Title: Pseudomonas putida tesB Acyl-CoA thioesterase II [Q88DR1]

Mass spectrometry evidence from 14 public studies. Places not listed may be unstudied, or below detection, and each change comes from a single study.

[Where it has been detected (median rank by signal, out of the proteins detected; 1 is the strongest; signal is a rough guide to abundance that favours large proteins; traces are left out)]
* cultured cells [no. 960 of 2000 (14 studies, middle half 800 to 1100)]

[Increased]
* Pseudomonas putida KT2440 engineered strain 2595 | 48 h vs 8 h in deepwell plates | 1.6-fold (n=3)

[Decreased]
* Pseudomonas putida KT2440 CRISPRi strains engineered for isoprenol production | CRISPRi PP_0368+PP_0528+PP_0812 vs control strain | 2.8-fold (n=3)
* Pseudomonas putida KT2440 CRISPRi strains engineered for isoprenol production | CRISPRi PP_0368+PP_0751+PP_4189 vs control strain | 1.8-fold (n=3)
* Pseudomonas putida KT2440 CRISPRi strains engineered for isoprenol production | CRISPRi PP_0751+PP_0814+PP_4189 vs control strain | 1.7-fold (n=3)
* Pseudomonas putida KT2440 CRISPRi strains engineered for isoprenol production | CRISPRi PP_0751+PP_1317 vs control strain | 2.4-fold (n=3)